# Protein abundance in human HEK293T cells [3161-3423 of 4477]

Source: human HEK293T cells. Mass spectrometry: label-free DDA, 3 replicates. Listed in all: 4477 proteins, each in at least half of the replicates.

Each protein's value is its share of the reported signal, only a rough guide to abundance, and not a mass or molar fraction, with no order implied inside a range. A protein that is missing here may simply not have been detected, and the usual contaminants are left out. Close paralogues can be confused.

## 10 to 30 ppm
AAK1 – AP2-associated protein kinase 1
ACAD8 – Isobutyryl-CoA dehydrogenase, mitochondrial
ACOT8 – Acyl-coenzyme A thioesterase 8
ACSL4 – Long-chain-fatty-acid--CoA ligase 4
AMMECR1 – Nuclear protein AMMECR1
ANAPC2 – Anaphase-promoting complex subunit 2
ASAH1 – Acid ceramidase
B3GALT6 – Beta-1,3-galactosyltransferase 6
BCAP29 – B-cell receptor-associated protein 29
BLOC1S3 – Biogenesis of lysosome-related organelles complex 1 subunit 3
BPNT2 – Golgi-resident adenosine 3',5'-bisphosphate 3'-phosphatase
CBX8 – Chromobox protein homolog 8
CETN2 – Centrin-2
CLPTM1L – Lipid scramblase CLPTM1L
DBT – Lipoamide acyltransferase component of branched-chain alpha-keto acid dehydrogenase complex, mitochondrial
DCTN5 – Dynactin subunit 5
DHRS7 – Dehydrogenase/reductase SDR family member 7
DHX33 – ATP-dependent RNA helicase DHX33
DICER1 – Endoribonuclease Dicer
DNAJC13 – DnaJ homolog subfamily C member 13
EIF1AD – Probable RNA-binding protein EIF1AD
ELAVL2 – ELAV-like protein 2
EPB41L3 – Band 4.1-like protein 3
EPN1 – Epsin-1
ETHE1 – Persulfide dioxygenase ETHE1, mitochondrial
EXOC1 – Exocyst complex component 1
FHOD1 – FH1/FH2 domain-containing protein 1
GAA – Lysosomal alpha-glucosidase
GFUS – GDP-L-fucose synthase
GOLGA2 – Golgin subfamily A member 2
GPHN – Gephyrin
GPT2 – Alanine aminotransferase 2
GTPBP8 – GTP-binding protein 8
GUK1 – Guanylate kinase
HAGH – Hydroxyacylglutathione hydrolase, mitochondrial
HAUS2 – HAUS augmin-like complex subunit 2
HEATR6 – HEAT repeat-containing protein 6
HTATIP2 – Protein HTATIP2
KRT18 – Keratin, type I cytoskeletal 18
L2HGDH – L-2-hydroxyglutarate dehydrogenase, mitochondrial
LAMTOR2 – Ragulator complex protein LAMTOR2
M6PR – Cation-dependent mannose-6-phosphate receptor
MAP2K4 – Dual specificity mitogen-activated protein kinase kinase 4
MAPRE3 – Microtubule-associated protein RP/EB family member 3
MED1 – Mediator of RNA polymerase II transcription subunit 1
MEPCE – 7SK snRNA methylphosphate capping enzyme
METTL3 – N(6)-adenosine-methyltransferase catalytic subunit METTL3
MFAP1 – Microfibrillar-associated protein 1
MFN2 – Mitofusin-2
MINPP1 – Multiple inositol polyphosphate phosphatase 1
MOB2 – MOB kinase activator 2
MPZL1 – Myelin protein zero-like protein 1
NABP1 – SOSS complex subunit B2
NDC80 – Kinetochore protein NDC80 homolog
NOL12 – Nucleolar protein 12
NPTN – Neuroplastin
NSMCE1 – Non-structural maintenance of chromosomes element 1 homolog
OARD1 – ADP-ribose glycohydrolase OARD1
PDP2 – [Pyruvate dehydrogenase [acetyl-transferring]]-phosphatase 2, mitochondrial
PI4KB – Phosphatidylinositol 4-kinase beta
PNKP – Bifunctional polynucleotide phosphatase/kinase
PPIL3 – Peptidyl-prolyl cis-trans isomerase-like 3
PRRC1 – Protein PRRC1
RAB12 – Ras-related protein Rab-12
RAB39A – Ras-related protein Rab-39A
RAD51 – DNA repair protein RAD51 homolog 1
RBFOX2 – RNA binding protein fox-1 homolog 2
RPP14 – Ribonuclease P protein subunit p14
SCCPDH – Saccharopine dehydrogenase-like oxidoreductase
SDHD – Succinate dehydrogenase [ubiquinone] cytochrome b small subunit, mitochondrial
SERPINB1 – Leukocyte elastase inhibitor
SLC35B2 – Adenosine 3'-phospho 5'-phosphosulfate transporter 1
SMAD2 – Mothers against decapentaplegic homolog 2
SMAP2 – Stromal membrane-associated protein 2
SMARCE1 – SWI/SNF-related matrix-associated actin-dependent regulator of chromatin subfamily E member 1
SNRNP27 – U4/U6.U5 small nuclear ribonucleoprotein 27 kDa protein
SNX8 – Sorting nexin-8
STAM – Signal transducing adapter molecule 1
TAOK1 – Serine/threonine-protein kinase TAO1
TAX1BP3 – Tax1-binding protein 3
TLK2 – Serine/threonine-protein kinase tousled-like 2
TMF1 – TATA element modulatory factor
TMTC3 – Protein O-mannosyl-transferase TMTC3
TOM1L1 – TOM1-like protein 1
TRAM1 – Translocating chain-associated membrane protein 1
TRAPPC8 – Trafficking protein particle complex subunit 8
TTK – Dual specificity protein kinase TTK
TUSC2 – Tumor suppressor candidate 2
UBA5 – Ubiquitin-like modifier-activating enzyme 5
UBE3A – Ubiquitin-protein ligase E3A
UPP1 – Uridine phosphorylase 1
UTP23 – rRNA-processing protein UTP23 homolog
VGLL4 – Transcription cofactor vestigial-like protein 4
WASH2P – WAS protein family homolog 2
WASHC4 – WASH complex subunit 4
WDR41 – WD repeat-containing protein 41
WRAP53 – Telomerase Cajal body protein 1
YBEY – Endoribonuclease YbeY
ZNF280C – Zinc finger protein 280C

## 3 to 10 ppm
ABHD12 – Lysophosphatidylserine lipase ABHD12
ACADS – Short-chain specific acyl-CoA dehydrogenase, mitochondrial
ACOT9 – Acyl-coenzyme A thioesterase 9, mitochondrial
ACTBL2 – Beta-actin-like protein 2
ADPGK – ADP-dependent glucokinase
ANAPC10 – Anaphase-promoting complex subunit 10
ANKRD28 – Serine/threonine-protein phosphatase 6 regulatory ankyrin repeat subunit A
ANXA1 – Annexin A1
ARL8A – ADP-ribosylation factor-like protein 8A
AS3MT – Arsenite methyltransferase
ASB6 – Ankyrin repeat and SOCS box protein 6
ASF1A – Histone chaperone ASF1A
ATG4B – Cysteine protease ATG4B
ATP1B1 – Sodium/potassium-transporting ATPase subunit beta-1
BAG5 – BAG family molecular chaperone regulator 5
BCL2L12 – Bcl-2-like protein 12
BICD2 – Protein bicaudal D homolog 2
BLOC1S1 – Biogenesis of lysosome-related organelles complex 1 subunit 1
BORCS5 – BLOC-1-related complex subunit 5
BRPF1 – Peregrin
C19orf25 – UPF0449 protein C19orf25
C1orf50 – Uncharacterized protein C1orf50
CAMLG – Guided entry of tail-anchored proteins factor CAMLG
CAND2 – Cullin-associated NEDD8-dissociated protein 2
CASP2 – Caspase-2
CCDC93 – Coiled-coil domain-containing protein 93
CDC45 – Cell division control protein 45 homolog
CEP170 – Centrosomal protein of 170 kDa
CEP55 – Centrosomal protein of 55 kDa
CLCC1 – Chloride channel CLIC-like protein 1
COG7 – Conserved oligomeric Golgi complex subunit 7
CSTF2T – Cleavage stimulation factor subunit 2 tau variant
DACH1 – Dachshund homolog 1
DAGLB – Diacylglycerol lipase-beta
DCAF5 – DDB1- and CUL4-associated factor 5
DDX31 – ATP-dependent DNA helicase DDX31
DENND10P1 – Putative DENN domain-containing protein 10 B
DOLPP1 – Dolichyldiphosphatase 1
DPH2 – 2-(3-amino-3-carboxypropyl)histidine synthase subunit 2
EXOC8 – Exocyst complex component 8
F11R – Junctional adhesion molecule A
FAM177A1 – Protein FAM177A1
FAM76A – Protein FAM76A
FASTKD5 – FAST kinase domain-containing protein 5, mitochondrial
GAK – Cyclin-G-associated kinase
GLDC – Glycine dehydrogenase (decarboxylating), mitochondrial
GOLGA7 – Golgin subfamily A member 7
GON7 – EKC/KEOPS complex subunit GON7
GPN1 – GPN-loop GTPase 1
GRPEL2 – GrpE protein homolog 2, mitochondrial
GTF2E2 – Transcription initiation factor IIE subunit beta
GTF2H3 – General transcription factor IIH subunit 3
HAUS1 – HAUS augmin-like complex subunit 1
HDDC3 – Guanosine-3',5'-bis(diphosphate) 3'-pyrophosphohydrolase MESH1
HDGFL2 – Hepatoma-derived growth factor-related protein 2
HEMK2 – Methyltransferase HEMK2
HMGCL – Hydroxymethylglutaryl-CoA lyase, mitochondrial
HSD17B8 – (3R)-3-hydroxyacyl-CoA dehydrogenase
HYPK – Huntingtin-interacting protein K
IAH1 – Isoamyl acetate-hydrolyzing esterase 1 homolog
IFIT5 – Interferon-induced protein with tetratricopeptide repeats 5
ILK – Scaffold protein ILK
INTS2 – Integrator complex subunit 2
INTS4 – Integrator complex subunit 4
ISY1 – Pre-mRNA-splicing factor ISY1 homolog
ITM2C – Integral membrane protein 2C
KDELR2 – ER lumen protein-retaining receptor 2
LLGL1 – Lethal(2) giant larvae protein homolog 1
MAD2L1BP – MAD2L1-binding protein
MAP2K7 – Dual specificity mitogen-activated protein kinase kinase 7
MAPKAPK3 – MAP kinase-activated protein kinase 3
MARK1 – Serine/threonine-protein kinase MARK1
MCRIP1 – Mapk-regulated corepressor-interacting protein 1
MEA1 – Male-enhanced antigen 1
MED28 – Mediator of RNA polymerase II transcription subunit 28
MED6 – Mediator of RNA polymerase II transcription subunit 6
MED8 – Mediator of RNA polymerase II transcription subunit 8
MEN1 – Menin
MID1IP1 – Mid1-interacting protein 1
MND1 – Meiotic nuclear division protein 1 homolog
MORC3 – MORC family CW-type zinc finger protein 3
MT-ND1 – NADH-ubiquinone oxidoreductase chain 1
MTF2 – Metal-response element-binding transcription factor 2
MTIF2 – Translation initiation factor IF-2, mitochondrial
MTIF3 – Translation initiation factor IF-3, mitochondrial
MTOR – Serine/threonine-protein kinase mTOR
MVB12A – Multivesicular body subunit 12A
NAF1 – H/ACA ribonucleoprotein complex non-core subunit NAF1
NBN – Nibrin
NDUFA3 – NADH dehydrogenase [ubiquinone] 1 alpha subcomplex subunit 3
NECAP1 – Adaptin ear-binding coat-associated protein 1
NOM1 – Nucleolar MIF4G domain-containing protein 1
NR2F1 – COUP transcription factor 1
NRBF2 – Nuclear receptor-binding factor 2
NSD2 – Histone-lysine N-methyltransferase NSD2
NSMCE2 – E3 SUMO-protein ligase NSE2
NUCB2 – Nucleobindin-2
NUDT2 – Bis(5'-nucleosyl)-tetraphosphatase [asymmetrical]
ODR4 – Protein odr-4 homolog
PAK1 – Serine/threonine-protein kinase PAK 1
PANK3 – Pantothenate kinase 3
PARVB – Beta-parvin
PECR – Peroxisomal trans-2-enoyl-CoA reductase
PHC2 – Polyhomeotic-like protein 2
PHIP – PH-interacting protein
PLBD2 – Putative phospholipase B-like 2
PML – Protein PML
POLR1G – DNA-directed RNA polymerase I subunit RPA34
POLR2L – DNA-directed RNA polymerases I, II, and III subunit RPABC5
POLR3K – DNA-directed RNA polymerase III subunit RPC10
PPIL4 – Peptidyl-prolyl cis-trans isomerase-like 4
PRELID1 – PRELI domain-containing protein 1, mitochondrial
PRKACB – cAMP-dependent protein kinase catalytic subunit beta
PRKCI – Protein kinase C iota type
PTDSS1 – Phosphatidylserine synthase 1
QSOX2 – Sulfhydryl oxidase 2
QTRT2 – Queuine tRNA-ribosyltransferase accessory subunit 2
RAB8B – Ras-related protein Rab-8B
RAD1 – Cell cycle checkpoint protein RAD1
RBMS1 – RNA-binding motif, single-stranded-interacting protein 1
RBMX2 – RNA-binding motif protein, X-linked 2
REPS1 – RalBP1-associated Eps domain-containing protein 1
RFK – Riboflavin kinase
RIMOC1 – RAB7A-interacting MON1-CCZ1 complex subunit 1
RNF220 – E3 ubiquitin-protein ligase RNF220
RP2 – Protein XRP2
RPS27L – Ribosomal protein eS27-like
SC5D – Lathosterol oxidase
SCARB2 – Lysosome membrane protein 2
SCLY – Selenocysteine lyase
SCO2 – Protein SCO2 homolog, mitochondrial
SDR39U1 – Epimerase family protein SDR39U1
SENP3 – Sentrin-specific protease 3
SF3B4 – Splicing factor 3B subunit 4
SGPL1 – Sphingosine-1-phosphate lyase 1
SH3GLB2 – Endophilin-B2
SIRT1 – NAD-dependent protein deacetylase sirtuin-1
SKIC2 – Superkiller complex protein 2
SLC25A14 – Brain mitochondrial carrier protein 1
SNTB2 – Beta-2-syntrophin
STRN3 – Striatin-3
TBC1D9B – TBC1 domain family member 9B
TBCC – Tubulin-specific chaperone C
TIMM17A – Mitochondrial import inner membrane translocase subunit Tim17-A
TMEM160 – Transmembrane protein 160
TMEM167A – Protein kish-A
TMEM41A – Transmembrane protein 41A
TOR1B – Torsin-1B
TPD52L1 – Tumor protein D53
TRMT5 – tRNA (guanine(37)-N(1))-methyltransferase
TRUB2 – Pseudouridylate synthase TRUB2, mitochondrial
TSR2 – Pre-rRNA-processing protein TSR2 homolog
UBE4B – Ubiquitin conjugation factor E4 B
VPS37B – Vacuolar protein sorting-associated protein 37B
VRK2 – Serine/threonine-protein kinase VRK2
WDR11 – WD repeat-containing protein 11
WDR26 – WD repeat-containing protein 26
YIF1A – Protein YIF1A
YOD1 – Ubiquitin thioesterase OTU1
ZFAND5 – AN1-type zinc finger protein 5
ZIC2 – Zinc finger protein ZIC 2
ZMIZ1 – Zinc finger MIZ domain-containing protein 1
ZNF24 – Zinc finger protein 24
ZNF703 – Zinc finger protein 703